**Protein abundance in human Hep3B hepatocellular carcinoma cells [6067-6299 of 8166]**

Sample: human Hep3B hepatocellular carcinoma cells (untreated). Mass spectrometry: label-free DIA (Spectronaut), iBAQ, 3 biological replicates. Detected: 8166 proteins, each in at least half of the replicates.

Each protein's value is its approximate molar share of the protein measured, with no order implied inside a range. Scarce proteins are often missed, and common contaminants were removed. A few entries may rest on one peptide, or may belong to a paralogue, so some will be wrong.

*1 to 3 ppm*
ABCA6 (ATP-binding cassette sub-family A member 6) [Q8N139]; ABHD6 (Monoacylglycerol lipase ABHD6) [Q9BV23]; ACOT11 (Acyl-coenzyme A thioesterase 11) [Q8WXI4]; ACSL5 (Long-chain-fatty-acid--CoA ligase 5) [Q9ULC5]; ADAT3 (Probable inactive tRNA-specific adenosine deaminase-like protein 3) [Q96EY9]; ADGRE5 (Adhesion G protein-coupled receptor E5) [P48960]; ADGRG6 (Adhesion G-protein coupled receptor G6) [Q86SQ4]; AGMO (Alkylglycerol monooxygenase) [Q6ZNB7]; AGPAT4 (1-acyl-sn-glycerol-3-phosphate acyltransferase delta) [Q9NRZ5]; ALG13 (UDP-N-acetylglucosamine transferase subunit ALG13) [Q9NP73]; AMD1 (S-adenosylmethionine decarboxylase proenzyme) [P17707]; ANKRD40 (Ankyrin repeat domain-containing protein 40) [Q6AI12]; APAF1 (Apoptotic protease-activating factor 1) [O14727]; ARF1 (ADP-ribosylation factor 1) [P84077]; ARID4B (AT-rich interactive domain-containing protein 4B) [Q4LE39]; ARNT (Aryl hydrocarbon receptor nuclear translocator) [P27540]; ASMTL (Probable bifunctional dTTP/UTP pyrophosphatase/methyltransferase protein) [O95671]; ATF7 (Cyclic AMP-dependent transcription factor ATF-7) [P17544]; ATR (Serine/threonine-protein kinase ATR) [Q13535]; AZI2 (5-azacytidine-induced protein 2) [Q9H6S1]; BAP1 (Ubiquitin carboxyl-terminal hydrolase BAP1) [Q92560]; BCAS3 (BCAS3 microtubule associated cell migration factor) [Q9H6U6]; BCL2L12 (Bcl-2-like protein 12) [Q9HB09]; BEND3 (BEN domain-containing protein 3) [Q5T5X7].
BICD1 (Protein bicaudal D homolog 1) [Q96G01]; BTD (Biotinidase) [P43251]; C12orf57 (Protein C10) [Q99622]; C1orf226 (Uncharacterized protein C1orf226) [A1L170]; C2 (Complement C2) [P06681]; C6orf47 (Uncharacterized protein C6orf47) [O95873]; CAMSAP2 (Calmodulin-regulated spectrin-associated protein 2) [Q08AD1]; CASP2 (Caspase-2) [P42575]; CCDC88A (Girdin) [Q3V6T2]; CDAN1 (Codanin-1) [Q8IWY9]; CDC42BPA (Serine/threonine-protein kinase MRCK alpha) [Q5VT25]; CDT1 (DNA replication factor Cdt1) [Q9H211]; CENPQ (Centromere protein Q) [Q7L2Z9]; CEP78 (Centrosomal protein of 78 kDa) [Q5JTW2]; CERS4 (Ceramide synthase 4) [Q9HA82]; CIZ1 (Cip1-interacting zinc finger protein) [Q9ULV3]; CMC4 (Cx9C motif-containing protein 4) [P56277]; CNOT6L (CCR4-NOT transcription complex subunit 6-like) [Q96LI5]; CNTNAP1 (Contactin-associated protein 1) [P78357]; COL5A1 (Collagen alpha-1(V) chain) [P20908]; CPNE2 (Copine-2) [Q96FN4]; CTCF (Transcriptional repressor CTCF) [P49711]; CTH (Cystathionine gamma-lyase) [P32929]; CTSE (Cathepsin E) [P14091].
CXCL16 (C-X-C motif chemokine 16) [Q9H2A7]; CYB5R4 (Cytochrome b5 reductase 4) [Q7L1T6]; DDHD2 (Triacylglycerol hydrolase DDHD2) [O94830]; DEF6 (Differentially expressed in FDCP 6 homolog) [Q9H4E7]; DGKA (Diacylglycerol kinase alpha) [P23743]; DHRS1 (Dehydrogenase/reductase SDR family member 1) [Q96LJ7]; DHTKD1 (2-oxoadipate dehydrogenase complex component E1) [Q96HY7]; DHX40 (Probable ATP-dependent RNA helicase DHX40) [Q8IX18]; DIP2A (Disco-interacting protein 2 homolog A) [Q14689]; DLC1 (Rho GTPase-activating protein 7) [Q96QB1]; DNMT3B (DNA (cytosine-5)-methyltransferase 3B) [Q9UBC3]; DOCK5 (Dedicator of cytokinesis protein 5) [Q9H7D0]; DOP1B (Protein DOP1B) [Q9Y3R5]; DPAGT1 (UDP-N-acetylglucosamine--dolichyl-phosphate N-acetylglucosaminephosphotransferase) [Q9H3H5]; DSE (Dermatan-sulfate epimerase) [Q9UL01]; DTL (Denticleless protein homolog) [Q9NZJ0]; EFHD1 (EF-hand domain-containing protein D1) [Q9BUP0]; EFR3A (Protein EFR3 homolog A) [Q14156]; ELMO1 (Engulfment and cell motility protein 1) [Q92556]; ELOVL1 (Very long chain fatty acid elongase 1) [Q9BW60]; ENTPD6 (Ectonucleoside triphosphate diphosphohydrolase 6) [O75354]; ENTR1 (Endosome-associated-trafficking regulator 1) [Q96C92]; EPN3 (Epsin-3) [Q9H201]; ERBB3 (Receptor tyrosine-protein kinase erbB-3) [P21860].
F13A1 (Coagulation factor XIII A chain) [P00488]; FABP3 (Fatty acid-binding protein, heart) [P05413]; FAM193A (Protein FAM193A) [P78312]; FBXL6 (F-box/LRR-repeat protein 6) [Q8N531]; FBXO21 (F-box only protein 21) [O94952]; FBXO28 (F-box only protein 28) [Q9NVF7]; FBXO30 (F-box only protein 30) [Q8TB52]; FBXO5 (F-box only protein 5) [Q9UKT4]; FEZ2 (Fasciculation and elongation protein zeta-2) [Q9UHY8]; FHIP1B (FHF complex subunit HOOK-interacting protein 1B) [Q8N612]; FOXO1 (Forkhead box protein O1) [Q12778]; FYCO1 (FYVE and coiled-coil domain-containing protein 1) [Q9BQS8]; GABPB1 (GA-binding protein subunit beta-1) [Q06547]; GALNT4 (Polypeptide N-acetylgalactosaminyltransferase 4) [Q8N4A0]; GNA12 (Guanine nucleotide-binding protein subunit alpha-12) [Q03113]; GNPTG (N-acetylglucosamine-1-phosphotransferase subunit gamma) [Q9UJJ9]; GORASP1 (Golgi reassembly-stacking protein 1) [Q9BQQ3]; GPBP1 (Vasculin) [Q86WP2]; GPCPD1 (Glycerophosphocholine phosphodiesterase GPCPD1) [Q9NPB8]; GPR107 (Protein GPR107) [Q5VW38]; GTPBP2 (GTP-binding protein 2) [Q9BX10]; HELZ (Probable helicase with zinc finger domain) [P42694]; HMGN2 (Non-histone chromosomal protein HMG-17) [P05204]; HPS3 (BLOC-2 complex member HPS3) [Q969F9].
HS6ST2 (Heparan-sulfate 6-O-sulfotransferase 2) [Q96MM7]; IFT122 (Intraflagellar transport protein 122 homolog) [Q9HBG6]; IFT22 (Intraflagellar transport protein 22 homolog) [Q9H7X7]; INPP5K (Inositol polyphosphate 5-phosphatase K) [Q9BT40]; IRF2 (Interferon regulatory factor 2) [P14316]; ITFG2 (KICSTOR complex protein ITFG2) [Q969R8]; KCTD3 (BTB/POZ domain-containing protein KCTD3) [Q9Y597]; KCTD9 (BTB/POZ domain-containing protein KCTD9) [Q7L273]; KDF1 (Keratinocyte differentiation factor 1) [Q8NAX2]; KDM1B (Lysine-specific histone demethylase 2) [Q8NB78]; KHDRBS3 (KH domain-containing, RNA-binding, signal transduction-associated protein 3) [O75525]; KIAA1191 (Putative monooxygenase p33MONOX) [Q96A73]; KIDINS220 (Kinase D-interacting substrate of 220 kDa) [Q9ULH0]; KLB (Beta-klotho) [Q86Z14]; KLHDC4 (Kelch domain-containing protein 4) [Q8TBB5]; KLHL22 (Kelch-like protein 22) [Q53GT1]; KLHL7 (Kelch-like protein 7) [Q8IXQ5]; KLHL9 (Kelch-like protein 9) [Q9P2J3]; LDOC1 (Protein LDOC1) [O95751]; LETMD1 (LETM1 domain-containing protein 1) [Q6P1Q0]; LNX1 (E3 ubiquitin-protein ligase LNX) [Q8TBB1]; LOX (Protein-lysine 6-oxidase) [P28300]; LRP5 (Low-density lipoprotein receptor-related protein 5) [O75197]; MANBAL (Protein MANBAL) [Q9NQG1].
MAP7D2 (MAP7 domain-containing protein 2) [Q96T17]; MAPK12 (Mitogen-activated protein kinase 12) [P53778]; MAPK7 (Mitogen-activated protein kinase 7) [Q13164]; MAPKAP1 (Target of rapamycin complex 2 subunit MAPKAP1) [Q9BPZ7]; MED28 (Mediator of RNA polymerase II transcription subunit 28) [Q9H204]; MED31 (Mediator of RNA polymerase II transcription subunit 31) [Q9Y3C7]; MELTF (Melanotransferrin) [P08582]; METTL15 (12S rRNA N(4)-cytidine methyltransferase METTL15) [A6NJ78]; MGAT5 (Alpha-1,6-mannosylglycoprotein 6-beta-N-acetylglucosaminyltransferase A) [Q09328]; MICAL2 ([F-actin]-monooxygenase MICAL2) [O94851]; MOCOS (Molybdenum cofactor sulfurase) [Q96EN8]; MOSPD2 (Motile sperm domain-containing protein 2) [Q8NHP6]; MPDZ (Multiple PDZ domain protein) [O75970]; MTHFR (Methylenetetrahydrofolate reductase (NADPH)) [P42898]; MTMR10 (Myotubularin-related protein 10) [Q9NXD2]; MTMR9 (Myotubularin-related protein 9) [Q96QG7]; MYL9 (Myosin regulatory light polypeptide 9) [P24844]; MYO19 (Unconventional myosin-XIX) [Q96H55]; NABP2 (SOSS complex subunit B1) [Q9BQ15]; NEXN (Nexilin) [Q0ZGT2]; NOSTRIN (Nostrin) [Q8IVI9]; NOVA2 (RNA-binding protein Nova-2) [Q9UNW9]; NR2C2 (Nuclear receptor subfamily 2 group C member 2) [P49116]; NSD3 (Histone-lysine N-methyltransferase NSD3) [Q9BZ95].
NT5DC3 (5'-nucleotidase domain-containing protein 3) [Q86UY8]; NTAQ1 (Protein N-terminal glutamine amidohydrolase) [Q96HA8]; NUDT14 (Uridine diphosphate glucose pyrophosphatase NUDT14) [O95848]; NUDT15 (Nucleotide triphosphate diphosphatase NUDT15) [Q9NV35]; OIP5 (Protein Mis18-beta) [O43482]; OSTM1 (Osteopetrosis-associated transmembrane protein 1) [Q86WC4]; OTUD5 (OTU domain-containing protein 5) [Q96G74]; PAFAH2 (Platelet-activating factor acetylhydrolase 2, cytoplasmic) [Q99487]; PAPOLG (Poly(A) polymerase gamma) [Q9BWT3]; PARP14 (Protein mono-ADP-ribosyltransferase PARP14) [Q460N5]; PDK1 ([Pyruvate dehydrogenase (acetyl-transferring)] kinase isozyme 1, mitochondrial) [Q15118]; PGC (Gastricsin) [P20142]; PHACTR2 (Phosphatase and actin regulator 2) [O75167]; PHF1 (PHD finger protein 1) [O43189]; PIAS2 (E3 SUMO-protein ligase PIAS2) [O75928]; PLCD3 (1-phosphatidylinositol 4,5-bisphosphate phosphodiesterase delta-3) [Q8N3E9]; PNPLA2 (Patatin-like phospholipase domain-containing protein 2) [Q96AD5]; PPP2R2D (Serine/threonine-protein phosphatase 2A 55 kDa regulatory subunit B delta isoform) [Q66LE6]; PPTC7 (Protein phosphatase PTC7 homolog) [Q8NI37]; PRKACB (cAMP-dependent protein kinase catalytic subunit beta) [P22694]; PRKY (Putative serine/threonine-protein kinase PRKY) [O43930]; PRMT6 (Protein arginine N-methyltransferase 6) [Q96LA8]; PSMC3IP (Homologous-pairing protein 2 homolog) [Q9P2W1]; PSRC1 (Proline/serine-rich coiled-coil protein 1) [Q6PGN9].
PTEN (Phosphatidylinositol 3,4,5-trisphosphate 3-phosphatase and dual-specificity protein phosphatase PTEN) [P60484]; PTPRA (Receptor-type tyrosine-protein phosphatase alpha) [P18433]; PUSL1 (tRNA pseudouridine synthase-like 1) [Q8N0Z8]; PYROXD1 (Pyridine nucleotide-disulfide oxidoreductase domain-containing protein 1) [Q8WU10]; R3HCC1 (R3H and coiled-coil domain-containing protein 1) [Q9Y3T6]; RANBP6 (Ran-binding protein 6) [O60518]; RAP1GAP (Rap1 GTPase-activating protein 1) [P47736]; RCOR2 (REST corepressor 2) [Q8IZ40]; RECQL5 (ATP-dependent DNA helicase Q5) [O94762]; RIN1 (Ras and Rab interactor 1) [Q13671]; RNF115 (E3 ubiquitin-protein ligase RNF115) [Q9Y4L5]; RNF220 (E3 ubiquitin-protein ligase RNF220) [Q5VTB9]; RNF7 (RING-box protein 2) [Q9UBF6]; RSBN1 (Lysine-specific demethylase 9) [Q5VWQ0]; RYBP (RING1 and YY1-binding protein) [Q8N488]; SAMD4B (Protein Smaug homolog 2) [Q5PRF9]; SAP30 (Histone deacetylase complex subunit SAP30) [O75446]; SAP30L (Histone deacetylase complex subunit SAP30L) [Q9HAJ7]; SASS6 (Spindle assembly abnormal protein 6 homolog) [Q6UVJ0]; SCPEP1 (Retinoid-inducible serine carboxypeptidase) [Q9HB40]; SDHD (Succinate dehydrogenase [ubiquinone] cytochrome b small subunit, mitochondrial) [O14521]; SEMA7A (Semaphorin-7A) [O75326]; SKA1 (SKA complex subunit 1) [Q96BD8]; SLC29A2 (Equilibrative nucleoside transporter 2) [Q14542].
SLC47A1 (Multidrug and toxin extrusion protein 1) [Q96FL8]; SLC4A7 (Sodium bicarbonate cotransporter 3) [Q9Y6M7]; SNX11 (Sorting nexin-11) [Q9Y5W9]; SPTLC2 (Serine palmitoyltransferase 2) [O15270]; ST3GAL6 (Type 2 lactosamine alpha-2,3-sialyltransferase) [Q9Y274]; STAMBPL1 (AMSH-like protease) [Q96FJ0]; STYX (Serine/threonine/tyrosine-interacting protein) [Q8WUJ0]; SULT1E1 (Sulfotransferase 1E1) [P49888]; SYNGR1 (Synaptogyrin-1) [O43759]; TAF5L (TAF5-like RNA polymerase II p300/CBP-associated factor-associated factor 65 kDa subunit 5L) [O75529]; TANK (TRAF family member-associated NF-kappa-B activator) [Q92844]; TASOR2 (Protein TASOR 2) [Q5VWN6]; TCIRG1 (V-type proton ATPase 116 kDa subunit a 3) [Q13488]; TDRD7 (Tudor domain-containing protein 7) [Q8NHU6]; TFAP4 (Transcription factor AP-4) [Q01664]; THADA (tRNA (32-2'-O)-methyltransferase regulator THADA) [Q6YHU6]; THBS2 (Thrombospondin-2) [P35442]; TMEM102 (Transmembrane protein 102) [Q8N9M5]; TMEM179B (Transmembrane protein 179B) [Q7Z7N9]; TMEM259 (Membralin) [Q4ZIN3]; TMEM50B (Transmembrane protein 50B) [P56557]; TOPBP1 (DNA topoisomerase 2-binding protein 1) [Q92547]; TRAF7 (E3 ubiquitin-protein ligase TRAF7) [Q6Q0C0]; TRIM65 (E3 ubiquitin-protein ligase TRIM65) [Q6PJ69].
TSSK4 (Testis-specific serine/threonine-protein kinase 4) [Q6SA08]; TXNIP (Thioredoxin-interacting protein) [Q9H3M7]; UBAC1 (Ubiquitin-associated domain-containing protein 1) [Q9BSL1]; USP32 (Ubiquitin carboxyl-terminal hydrolase 32) [Q8NFA0]; USP34 (Ubiquitin carboxyl-terminal hydrolase 34) [Q70CQ2]; VEZT (Vezatin) [Q9HBM0]; VPS54 (Vacuolar protein sorting-associated protein 54) [Q9P1Q0]; WDR76 (WD repeat-containing protein 76) [Q9H967]; WDR89 (WD repeat-containing protein 89) [Q96FK6]; XPA (DNA repair protein complementing XP-A cells) [P23025]; XPO6 (Exportin-6) [Q96QU8]; ZNF143 (Zinc finger protein 143) [P52747]; ZNF362 (Zinc finger protein 362) [Q5T0B9]; ZNF668 (Zinc finger protein 668) [Q96K58]; ZNG1B (Zinc-regulated GTPase metalloprotein activator 1B) [Q8IUF1]; ZSCAN18 (Zinc finger and SCAN domain-containing protein 18) [Q8TBC5]; ZYG11B (Protein zyg-11 homolog B) [Q9C0D3].